== Enoyl-CoA hydratase domain-containing protein 3, mitochondrial (Echdc3), Mus musculus ==

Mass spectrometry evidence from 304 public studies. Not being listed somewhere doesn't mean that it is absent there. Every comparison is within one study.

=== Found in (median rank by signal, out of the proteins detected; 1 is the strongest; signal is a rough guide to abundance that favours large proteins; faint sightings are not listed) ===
  adipose tissue [rank 420 of 6500 (1 study)]
  brown adipose tissue [rank 490 of 3800 (12 studies, middle half 450 to 580)]
  mini-oocytes [rank 740 of 6000 (1 study)]
  left ventricle [rank 710 of 4600 (7 studies, 170 to 840)]
  liver [rank 700 of 4300 (95 studies, middle half 530 to 870)]
  primary hepatocytes [rank 770 of 4900 (2 studies, 760 to 780)]
  hepatocytes [rank 940 of 6600 (3 studies, 210 to 1300)]
  type II pneumocytes [rank 470 of 1600 (1 study)]
  right ventricle [rank 830 of 4800 (4 studies, 570 to 930)]
  oocytes and preimplantation embryos [rank 620 of 2600 (1 study)]
  heart infarct border zone [rank 650 of 2900 (1 study)]
  kidney tubules [rank 970 of 6100 (2 studies, 920 to 1000)]
  full-grown oocytes [rank 720 of 3200 (2 studies, 280 to 1100)]
  4-cell embryo [rank 780 of 3600 (2 studies, 710 to 850)]
  heart [rank 830 of 3800 (32 studies, middle half 690 to 1100)]
  orthotopic ovarian tumor [rank 420 of 930 (1 study)]
  morula [rank 940 of 4300 (2 studies, 820 to 1100)]
  left atrium [rank 1000 of 5300 (2 studies, 820 to 1300)]
  gonadal adipose tissue [rank 1200 of 6400 (1 study)]
  MII oocytes [rank 1100 of 5200 (3 studies, 830 to 2700)]
  kidney [rank 1100 of 4800 (28 studies, middle half 860 to 1400)]
  forearm bone [rank 1300 of 6400 (1 study)]
  8-cell embryo [rank 1000 of 3900 (2 studies, 840 to 1200)]
  oocytes [rank 930 of 2800 (6 studies, 530 to 2900)]
  lacrimal gland [rank 670 of 1500 (1 study)]
  heart left ventricle [rank 1000 of 3200 (6 studies, 720 to 2000)]
  subcutaneous white adipose tissue [rank 1400 of 6100 (3 studies, 1300 to 2500)]
  visceral adipose tissue [rank 1400 of 6300 (2 studies, 1100 to 1700)]
  subcutaneous adipose tissue [rank 1400 of 6200 (2 studies, 1300 to 1600)]
  epididymal white adipose tissue [rank 1400 of 5500 (4 studies, 1100 to 2000)]
  right atrium [rank 1400 of 5500 (2 studies)]
  BV-2 cells [rank 1400 of 5200 (2 studies, 54 to 2700)]
  late 2-cell embryo [rank 1400 of 5200 (2 studies, 720 to 2100)]
  2-cell embryo [rank 930 of 2200 (1 study)]
  kidney cortex [rank 820 of 1700 (1 study)]
  astrocytes [rank 1600 of 6200 (1 study)]
  pancreas [rank 1700 of 7000 (3 studies, 1500 to 1900)]
  submandibular gland [rank 1300 of 3900 (1 study)]
  sublingual gland [rank 1300 of 3900 (1 study)]
  1-cell embryo [rank 1100 of 2500 (1 study)]
  ovary [rank 1900 of 6900 (2 studies, 1700 to 2100)]
  blastocyst [rank 1600 of 5100 (2 studies, 1300 to 1900)]
  EpH4 cells [rank 980 of 1800 (1 study)]
  late 1-cell embryo [rank 1700 of 5200 (2 studies, 740 to 2700)]
  cardiomyocytes [rank 1000 of 1800 (3 studies, 520 to 1100)]
  diaphragm [rank 1900 of 6100 (1 study)]
  mIMCD3 cells [rank 1800 of 5400 (1 study)]
  tendon [rank 1400 of 3600 (1 study)]
  skeletal muscle fibers [rank 1100 of 1800 (1 study)]
  IMG microglial cells [rank 2500 of 7700 (2 studies, 2000 to 3000)]
  kidney (Mus musculus with Mouse kidney parvovirus) [rank 1300 of 2100 (1 study)]
  reprogrammed hepatocytes [rank 1800 of 3800 (1 study)]
  pancreatic islets [rank 2200 of 5900 (5 studies, 1800 to 4400)]
  brain endothelial cells [rank 2200 of 5500 (3 studies, 1000 to 3300)]
  thoracic aorta [rank 2600 of 7900 (1 study)]
  aorta [rank 1900 of 4200 (2 studies, 1300 to 2500)]
  stomach [rank 2600 of 7700 (3 studies, 2300 to 5300)]
  Y1 cells [rank 1800 of 3400 (1 study)]
  KPK cells [rank 1800 of 3700 (1 study)]
  glomerulus [rank 2200 of 5100 (4 studies, 1900 to 3800)]
  KP-1 cells [rank 1900 of 3600 (1 study)]
  muscle [rank 1900 of 3500 (2 studies, 1400 to 2300)]
  skeletal muscle [rank 2000 of 4100 (6 studies, 1400 to 3900)]
  soleus muscle [rank 2200 of 5000 (3 studies, 2000 to 2800)]
  gastric epithelial cells [rank 2100 of 4400 (1 study)]
  large intestine [rank 2700 of 7300 (1 study)]
  gonadal white adipocytes [rank 2900 of 7600 (1 study)]
  AML12 cells [rank 2500 of 5800 (2 studies, 2400 to 2600)]
  lung [rank 2700 of 6300 (14 studies, middle half 2200 to 3400)]
  LLC cells [rank 2500 of 5500 (1 study)]
  muscle-tendon junction [rank 2000 of 3400 (1 study)]
  quadriceps muscle [rank 2300 of 4200 (2 studies, 1700 to 2900)]
  alveolar type 2 cells [rank 2200 of 3700 (1 study)]
  testis [rank 3100 of 7800 (4 studies, 990 to 3300)]
  hepatoma cells [rank 3300 of 8600 (1 study)]
  immortalized bone marrow-derived macrophages [rank 2900 of 6300 (1 study)]
  tibialis anterior muscle [rank 2000 of 3000 (1 study)]
  fibroblasts [rank 3400 of 7900 (1 study)]
  circle of Willis [rank 2500 of 4000 (1 study)]
  pancreatic cancer cells [rank 3400 of 7100 (1 study)]
  E0771 cells [rank 3200 of 6000 (1 study)]
  pancreatic epithelial cells [rank 3000 of 5400 (1 study)]
  colon epithelial cells [rank 3300 of 6200 (2 studies, 2700 to 4000)]
  intestinal epithelial cells [rank 3600 of 7300 (1 study)]
  gastrocnemius muscle [rank 3000 of 4700 (2 studies, 2600 to 3300)]
  intestinal crypts [rank 2800 of 4100 (1 study)]
  Hepa 1-6 cells [rank 3400 of 6100 (2 studies, 2200 to 4700)]
  B16 cells [rank 3300 of 5600 (1 study)]
  embryonic fibroblasts [rank 3700 of 6900 (3 studies, 1700 to 3800)]
  RAW264.7 cells [rank 3500 of 5700 (2 studies, 2700 to 4200)]
  ML-1 cells [rank 4000 of 7000 (1 study)]
  kidney glomerulus [rank 4400 of 8800 (1 study)]
  LM3 cells [rank 3600 of 5800 (1 study)]
  lung fibroblasts [rank 4100 of 7100 (1 study)]
  sciatic nerve [rank 4200 of 6800 (2 studies, 3800 to 4500)]
  distal colon [rank 4000 of 6000 (1 study)]
  colon [rank 5000 of 8800 (3 studies, 1100 to 6200)]
  forebrain [rank 4700 of 7600 (1 study)]
  thalamus [rank 5400 of 8800 (1 study)]
  B16-F10 cells [rank 5100 of 7400 (1 study)]
  hippocampus [rank 5400 of 8400 (1 study)]

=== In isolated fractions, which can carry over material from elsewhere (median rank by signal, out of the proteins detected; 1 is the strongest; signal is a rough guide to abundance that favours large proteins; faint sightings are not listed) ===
  liver, nuclear extract [rank 190 of 6500 (1 study)]
  liver, mitochondria [rank 270 of 2000 (7 studies, 140 to 740)]
  kidney, nuclear extract [rank 520 of 7200 (1 study)]
  kidney, mitochondria [rank 270 of 1600 (1 study)]
  primary hepatocytes, insoluble fraction [rank 370 of 2200 (1 study)]
  brown adipose tissue, mitochondria [rank 300 of 1200 (5 studies, 140 to 410)]
  liver, cytoplasm [rank 710 of 6600 (1 study)]
  heart, mitochondria [rank 330 of 1400 (5 studies, 240 to 440)]
  liver, extracellular vesicles [rank 390 of 1400 (1 study)]
  liver, membranes [rank 640 of 3500 (1 study)]
  heart left ventricle, soluble fraction [rank 1400 of 5500 (1 study)]
  heart, membranes [rank 1500 of 4900 (1 study)]
  small intestinal epithelial cells, membranes [rank 1700 of 6400 (1 study)]
  lung, nuclear extract [rank 2000 of 7400 (1 study)]

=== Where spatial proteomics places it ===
  mitochondrion [liver]

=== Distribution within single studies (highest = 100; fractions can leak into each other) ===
  left ventricle 100, right ventricle 91, left atrium 49, right atrium 37
  liver 100, kidney 63, brain 17
  kidney 100, lung 10
  morula 100, 4-cell embryo 98, 8-cell embryo 88, late 1-cell embryo 82, down to blastocyst 49
  BV-2 cells 100, cultured microglia 3, microglia 2
  liver 100, kidney 59, brain 14
  heart 100, liver 88, kidney 58, gonadal adipose tissue 47, down to brain 3
  fractions of 4T1 cells: motile vesicles 100, 2800 g pellet 50, blebbisomes 49, large extracellular vesicles 12, down to small extracellular vesicles 1

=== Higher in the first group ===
  biceps femoris muscle of young mice; voluntary wheel running vs sedentary, male mice at ZT4: 1.5x (n=3)
  brown adipose tissue of mice; 12 weeks high-fat diet vs chow diet, in wild type: 1.5x (n=4)
  mouse EPP2 pancreatic cancer cells with doxycycline-induced Cas9; 50 nM rapamycin (40 h) vs DMSO in Ctu1 knockout cells: 1.8x (n=5)
  mouse EPP2 pancreatic cancer cells with doxycycline-induced Cas9; 50 nM rapamycin (40 h) vs DMSO in Elp3 knockout cells: 1.8x (n=5)
  gastrocnemius muscle of adult male mice; COX10 knockout vs wild type: 1.8x (n=3)
  kidney of C57BL/6J mice; 4 weeks vs 1 week of age: 3.1x (n=10)
  liver of male C57BL/6 mice; NPLC0393 vs no NPLC0393, both with CCl4: 1.4x (n=3)
  liver tissue of adult male C57BL/6N mice on a chow diet; IMT vs vehicle, both on a chow diet: 1.6x (n=3)
  liver tissue of adult male C57BL/6N mice on a high-fat diet; IMT vs vehicle, both on a high-fat diet: 1.6x (n=3)
  primary hepatocytes isolated from liver of adult male C57BL/6NTac mice and 2D-cultured vs liver of adult male C57BL/6NTac mice; 24 h 2D culture of primary hepatocytes vs whole liver: 11x (n=8)
  sciatic nerve of C57BL/6J mice; 14-week-old vs 4-week-old females: 1.6x (n=3)
  subcutaneous white adipose tissue of male C57BL/6J mice; cold (5 °C) vs thermoneutral (30 °C), 3 weeks: 2.1x (n=5)
  testes of adult mice; Mov10l1 conditional knockout vs littermate control: 3.6x (n=5)

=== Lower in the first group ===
  splenic CD23+ B cells from mice, purified and stimulated in vitro; TLR9 ligand added vs none, in Rock1 knockout B cells stimulated with anti-IgM and anti-CD40: 2x (n=4)
  blastocysts from C57BL/6J female x PWK/PhJ male mice, cultured in vitro from 8-cell embryos vs full-grown oocytes of C57BL/6J female mice; blastocyst vs full-grown oocyte: 1.7x (n=2)
  membrane fraction of bone marrow cells from INR leukemic mice co-cultured with bone marrow endothelial cells; Compound 27 Elovl1 inhibitor (7 days) vs vehicle: 1.6x (n=3)
  crude mitochondrial fraction from brown adipose tissue of adult mice; cold (6 °C) for 3 days vs thermoneutrality (30 °C): 1.5x (n=3)
  crude mitochondrial fraction from brown adipose tissue of adult mice; cold (6 °C) for 7 days vs thermoneutrality (30 °C): 2x (n=3)
  EpCAM+ colonic epithelial cells sorted from distal colon of C57BL/6 mice; wild-type C. rodentium-attached cells (6 dpi) vs uninfected: 2.1x (n=3)
  EpCAM+ colonic epithelial cells sorted from distal colon of C57BL/6 mice; CRM12 C. rodentium-attached cells (6 dpi) vs uninfected: 1.7x (n=3)
  mitochondria isolated from hearts of mice; intermittent time-restricted feeding vs ad libitum feeding, in Bdh1 knockout: 1.7x (n=5)
  hearts of 26-day-old Bud23 fl/fl mice; Bud23 knockout (Mck-Cre) vs Cre-negative littermate control: 2.3x (n=3)
  ultrapure mitochondria isolated from hearts of 17-week-old mice; Ssbp1 knockout vs control: 1.3x (n=5)
  heart tissue of mice; heterozygous Chchd10 mutant knock-in vs wild type: 1.7x (n=4)
  heart of young mice; cardiac-specific Cox10 knockout vs wild type: 1.5x (n=5)
  Percoll-purified mitochondria from hearts of mice; Polrmt knockout vs control: 1.5x (n=9)
  Percoll-purified mitochondria from hearts of mice; Tfam knockout vs control: 2.2x (n=2)
  Percoll-purified mitochondria from hearts of mice; Mterf4 knockout vs control: 2.6x (n=4)
  Percoll-purified mitochondria from hearts of mice; Lrpprc knockout vs control: 2.3x (n=3)
  Percoll-purified mitochondria from hearts of mice; Lrpprc knockout vs control at 7 weeks of age: 1.7x (n=4)
  hypothalamus of male diet-induced obese C57BL/6J mice; GLP-1RA/tesaglitazar conjugate vs vehicle: 2x (n=5)
  immortalized adult-derived mouse microglial (IMG) cells; LPS (24 h) vs untreated, in wild type cells: 1.6x (n=3)
  immortalized adult-derived mouse microglial (IMG) cells; LPS (24 h) vs untreated, in Kdm5b knockout cells: 1.9x (n=3)
  inguinal white adipose tissue of adult male C57BL/6J mice; high-fat diet-induced obesity vs chow-fed control: 1.8x (n=5)
  intestinal epithelial cells isolated from the colon of mice; wild-type Citrobacter rodentium infection vs uninfected: 2.6x (n=2)
  kidney of adult mice; unilateral ureteral obstruction vs sham operation: 43x (n=5)
  kidney of mice with hepatocyte-specific Uox deletion and control mice; liver-specific Uox knockout vs control: 1.6x (n=6)
  liver of BALB/c nude mice; SEKI melanoma xenograft cachexia vs tumour-free controls, females: 1.5x (n=2)
  livers of adult female mice after 24 h fasting; hepatocyte Tsc1 knockout with RagA GTP vs wild type: 1.6x (n=4)
  liver of mice; liver-specific Lonp1 knockout vs wild type: 1.7x (n=3)
  lung tissue of mice; bleomycin-induced fibrosis at day 28 vs healthy day 0: 1.7x (n=4)
  quiescent primary lung fibroblasts from mice, grown to confluence in culture; 32 °C vs 37 °C, both in 350 mOsm/l medium: 1.6x (n=2)
  oocyte-like cells (mini-oocytes) induced in culture from mouse embryonic stem cells vs fully grown oocytes collected from ovaries of mice; 4F mini-oocytes (day 21) vs in vivo fully grown oocytes: 3.6x (n=3)
  oocyte-like cells (mini-oocytes) induced in culture from mouse embryonic stem cells vs fully grown oocytes collected from ovaries of mice; 8F mini-oocytes (day 21) vs in vivo fully grown oocytes: 3.2x (n=3)
  right ventricle of mice; Pkp2 conditional knockout vs control: 1.5x (n=5)

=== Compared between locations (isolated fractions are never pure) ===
  extracellular vesicles from mouse 4T1 breast cancer cells; MoVes vs small EVs: 98x higher (n=3)
  extracellular vesicles from mouse 4T1 breast cancer cells; MoVes vs large EVs: 7.4x higher (n=3)
  Mus musculus mitochondria; heart vs skeletal muscle mitochondria, fed: 4.5x higher (n=5)
  Mus musculus; kidney vs brain: 3.6x higher (n=2)
  Mus musculus; kidney vs brain: 4x higher (n=2)
  Mus musculus nuclear extract; kidney vs liver, ZT4: 3x lower (n=3)
  Mus musculus nuclear extract; kidney vs liver, ZT7: 1.7x lower (n=3)
  Mus musculus nuclear extract; kidney vs liver, ZT10: 3.4x lower (n=3)
  heart tissue of mice; left atrium vs left ventricle: 2x lower (n=3)
  Mus musculus mitochondria; liver vs heart: 2.1x higher (n=5)
  Mus musculus; liver vs brain: 5.8x higher (n=2)
  Mus musculus liver; pericentric heterochromatin vs whole nuclei, liver: quantified only in liver nuclei (n=3)
  Mus musculus; liver vs brain: 6.8x higher (n=2)
  Mus musculus; lung vs kidney: 11x lower (n=3)
  Mus musculus nuclear extract; lung vs liver, ZT7: 6x lower (n=3)
  Mus musculus nuclear extract; lung vs liver, ZT10: 23x lower (n=3)
  heart tissue of mice; right atrium vs right ventricle: 2.3x lower (n=3)